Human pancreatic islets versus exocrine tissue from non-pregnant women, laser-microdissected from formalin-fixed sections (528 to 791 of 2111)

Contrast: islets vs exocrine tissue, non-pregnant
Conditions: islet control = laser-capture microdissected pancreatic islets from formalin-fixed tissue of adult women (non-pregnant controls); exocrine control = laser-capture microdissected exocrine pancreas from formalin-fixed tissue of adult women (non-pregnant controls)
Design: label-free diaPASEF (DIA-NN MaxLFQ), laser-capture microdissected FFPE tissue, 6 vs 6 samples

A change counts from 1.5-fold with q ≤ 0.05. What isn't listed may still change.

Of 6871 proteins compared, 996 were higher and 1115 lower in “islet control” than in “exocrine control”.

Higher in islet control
Gene	Factor	Same direction in
MBP	2.8-fold	6/6
CDH2	2.8-fold	6/6
ATP6V1D	2.7-fold	6/6
PDZK1	2.7-fold	6/6
TMCO3	2.7-fold	6/6
CORO2B	2.7-fold	6/6
AP3S2	2.7-fold	6/6
LRP11	2.7-fold	6/6
AMACR	2.7-fold	6/6
ZCCHC3	2.7-fold	6/6
MYEF2	2.7-fold	6/6
CYB5R4	2.7-fold	6/6
PGAP4	2.7-fold	6/6
ABHD15	2.7-fold	6/6
C1GALT1C1	2.7-fold	6/6
PLCH2	2.7-fold	6/6
SDK1	2.7-fold	6/6
RASA4	2.7-fold	6/6
ALDOC	2.7-fold	6/6
CTSZ	2.6-fold	6/6
RXRG	2.6-fold	5/5
PRXL2C	2.6-fold	6/6
TENT5A	2.6-fold	6/6
ARHGAP1	2.6-fold	6/6
MAP1LC3B2/MAP1LC3B	2.6-fold	6/6
EXOG	2.6-fold	6/6
ARMCX2	2.6-fold	6/6
WDR47	2.6-fold	6/6
KHDRBS3	2.6-fold	6/6
SYNGR3	2.6-fold	6/6
TOM1L2	2.6-fold	6/6
RUFY3	2.6-fold	6/6
HDGFL3	2.6-fold	6/6
GDI1	2.6-fold	6/6
DDC	2.6-fold	6/6
MBTPS1	2.6-fold	6/6
PRPS1	2.6-fold	6/6
KCNJ11	2.6-fold	6/6
ATP6V1F	2.6-fold	6/6
PITPNM1	2.5-fold	6/6
ATP6V1E1	2.5-fold	6/6
SCAP	2.5-fold	6/6
ROGDI	2.5-fold	6/6
CPQ	2.5-fold	6/6
ARL3	2.5-fold	6/6
SCAMP1	2.5-fold	6/6
PAPSS2	2.5-fold	6/6
SV2A	2.5-fold	6/6
TCAF1	2.5-fold	6/6
ATP6V1G1	2.5-fold	6/6
RBBP4	2.5-fold	6/6
DPYSL2	2.5-fold	6/6
ACAD11	2.5-fold	6/6
PCYOX1L	2.5-fold	6/6
ALCAM	2.4-fold	6/6
SLC7A5	2.4-fold	6/6
MAN1A1	2.4-fold	6/6
GPRIN3	2.4-fold	6/6
INPP4A	2.4-fold	6/6
BAIAP2	2.4-fold	6/6
PAPPA2	2.4-fold	6/6
HSDL1	2.4-fold	6/6
B4GALT4	2.4-fold	6/6
TBCB	2.4-fold	6/6
ABCC9	2.4-fold	6/6
ABI2	2.4-fold	6/6
DGKZ	2.4-fold	6/6
SIPA1L3	2.4-fold	6/6
MSI1	2.4-fold	6/6
ADGRG1	2.4-fold	6/6
TOMM34	2.4-fold	6/6
ATP6V1A	2.4-fold	6/6
PDE3B	2.4-fold	6/6
ANGEL1	2.4-fold	6/6
ARFGEF3	2.4-fold	6/6
NOL4	2.4-fold	6/6
ISCA1	2.4-fold	6/6
MRGBP	2.4-fold	6/6
RASSF5	2.4-fold	6/6
TMOD1	2.3-fold	6/6
ARMCX1	2.3-fold	6/6
MAGEL2	2.3-fold	6/6
PLEKHM2	2.3-fold	6/6
MTCH2	2.3-fold	6/6
HMGN5	2.3-fold	6/6
PHYHIPL	2.3-fold	6/6
ATP2B3	2.3-fold	6/6
CDS2	2.3-fold	6/6
CHM	2.3-fold	6/6
NIPSNAP3B	2.3-fold	6/6
SHROOM1	2.3-fold	6/6
PREPL	2.3-fold	6/6
SIL1	2.3-fold	6/6
STBD1	2.3-fold	6/6
PGAP1	2.3-fold	6/6
CYFIP2	2.3-fold	6/6
DOP1B	2.3-fold	6/6
SCD5	2.3-fold	6/6
WDR7	2.3-fold	6/6
GCLM	2.3-fold	6/6
ACYP2	2.3-fold	6/6
QDPR	2.3-fold	6/6
RHOT1	2.3-fold	6/6
HEMK2	2.3-fold	6/6
PRAF2	2.3-fold	6/6
ACACA	2.3-fold	6/6
HDAC5	2.3-fold	6/6
TANC2	2.3-fold	6/6
TBCC	2.3-fold	6/6
LONRF2	2.3-fold	6/6
SEPTIN5	2.2-fold	6/6
FASN	2.2-fold	6/6
LDLRAP1	2.2-fold	6/6
DNM1L	2.2-fold	6/6
TSPAN13	2.2-fold	6/6
SLC35D3	2.2-fold	6/6
EXOC3L2	2.2-fold	6/6
PIN1	2.2-fold	6/6
RAVER2	2.2-fold	6/6
ABHD6	2.2-fold	6/6
VWA1	2.2-fold	6/6
HSPA4L	2.2-fold	6/6
DPP4	2.2-fold	6/6
SERPINE2	2.2-fold	6/6
SFXN1	2.2-fold	6/6
CRIP2	2.2-fold	6/6
SERPINA10	2.2-fold	6/6
PDX1	2.2-fold	6/6
RCN1	2.2-fold	6/6
NME3	2.2-fold	6/6
GRK3	2.2-fold	6/6
MAGED4	2.2-fold	6/6

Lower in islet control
Gene	Factor	Same direction in
SSR3	2.7-fold	6/6
S100A13	2.7-fold	6/6
MPST	2.7-fold	6/6
DCN	2.7-fold	6/6
STT3A	2.7-fold	6/6
RPS21	2.7-fold	6/6
RPL35A	2.7-fold	6/6
SCLY	2.7-fold	6/6
PPP1R1B	2.7-fold	5/5
TSPAN15	2.7-fold	3/3
OPLAH	2.7-fold	6/6
ALG10B	2.7-fold	6/6
SRP19	2.7-fold	6/6
RPL35	2.7-fold	6/6
BSG	2.7-fold	6/6
RPF2	2.7-fold	6/6
RPLP2	2.6-fold	6/6
INSR	2.6-fold	6/6
RPL14	2.6-fold	6/6
IL18	2.6-fold	6/6
ACSF2	2.6-fold	5/5
KBTBD11	2.6-fold	6/6
UTRN	2.6-fold	6/6
AS3MT	2.6-fold	5/5
PMM2	2.6-fold	6/6
MTARC2	2.6-fold	6/6
ACO1	2.6-fold	6/6
RPSA	2.6-fold	6/6
LDHA	2.6-fold	6/6
RPL28	2.6-fold	6/6
RPL17	2.6-fold	6/6
KRT8	2.6-fold	6/6
GGACT	2.6-fold	6/6
HLA-DRA	2.6-fold	6/6
SAMHD1	2.6-fold	6/6
UAP1	2.6-fold	6/6
EGFR	2.6-fold	5/5
TBC1D30	2.6-fold	6/6
RPL36	2.6-fold	6/6
TTC38	2.6-fold	6/6
ETNK2	2.6-fold	6/6
RPL10A	2.6-fold	6/6
DOLPP1	2.6-fold	6/6
IREB2	2.6-fold	4/4
RPS28	2.6-fold	6/6
RPS20	2.6-fold	6/6
DNPH1	2.6-fold	6/6
EIF4EBP1	2.5-fold	6/6
IFRD1	2.5-fold	3/3
ANXA3	2.5-fold	6/6
CYP4F11	2.5-fold	5/5
CHID1	2.5-fold	6/6
EPHX1	2.5-fold	6/6
DAB2	2.5-fold	6/6
RPL18	2.5-fold	6/6
RPS15A	2.5-fold	6/6
GSTP1	2.5-fold	6/6
KCNJ5	2.5-fold	4/4
TMEM30B	2.5-fold	6/6
AFAP1L2	2.5-fold	5/5
C1QC	2.5-fold	5/5
SERPING1	2.5-fold	6/6
SPCS2	2.5-fold	6/6
EEF1D	2.5-fold	6/6
DHRS3	2.5-fold	4/4
CAPG	2.5-fold	6/6
GALM	2.5-fold	6/6
EVPL	2.5-fold	4/4
CA12	2.5-fold	3/3
ADH1C	2.5-fold	5/5
HDDC3	2.5-fold	6/6
RPL12	2.5-fold	6/6
TJP3	2.5-fold	5/5
ALG14	2.5-fold	6/6
SLC30A2	2.5-fold	2/2
PALM3	2.5-fold	5/5
CFTR	2.5-fold	4/4
RPS4X	2.5-fold	6/6
FILIP1L	2.5-fold	5/5
RPL39/RPL39P5	2.5-fold	6/6
RPS13	2.4-fold	6/6
RPL37A	2.4-fold	6/6
STXBP4	2.4-fold	6/6
DDOST	2.4-fold	6/6
RPN1	2.4-fold	6/6
PACSIN2	2.4-fold	6/6
RPL27	2.4-fold	6/6
HDLBP	2.4-fold	6/6
S100A4	2.4-fold	6/6
IDE	2.4-fold	6/6
XYLB	2.4-fold	6/6
DPM1	2.4-fold	6/6
FAM107B	2.4-fold	6/6
BDH2	2.4-fold	6/6
RPL18A	2.4-fold	6/6
EPB41L4B	2.4-fold	6/6
FUT1	2.4-fold	4/4
RPL3	2.4-fold	6/6
LMAN2	2.4-fold	6/6
POGK	2.4-fold	4/4
RPL22L1	2.4-fold	2/2
FMO5	2.4-fold	5/5
DAG1	2.4-fold	6/6
MICALL1	2.4-fold	6/6
HSD3B7	2.4-fold	6/6
RPS14	2.4-fold	6/6
PGM2L1	2.4-fold	5/5
FRAS1	2.4-fold	5/5
LLPH	2.4-fold	6/6
SHMT2	2.4-fold	6/6
MYDGF	2.4-fold	6/6
CYP7B1	2.4-fold	6/6
ZNF703	2.4-fold	4/4
C11orf54	2.4-fold	6/6
RPN2	2.4-fold	6/6
RPL19	2.4-fold	6/6
DPYD	2.4-fold	6/6
ABAT	2.4-fold	6/6
LMF1	2.4-fold	6/6
SRPRB	2.4-fold	6/6
RPIA	2.4-fold	6/6
NCLN	2.4-fold	6/6
DDT	2.4-fold	6/6
UBA5	2.4-fold	6/6
TCEA3	2.3-fold	4/4
CRYAB	2.3-fold	6/6
SLC39A11	2.3-fold	6/6
NFIB	2.3-fold	6/6
TMED3	2.3-fold	6/6
RPS16	2.3-fold	6/6
RPL3L	2.3-fold	3/3
RPS3A	2.3-fold	6/6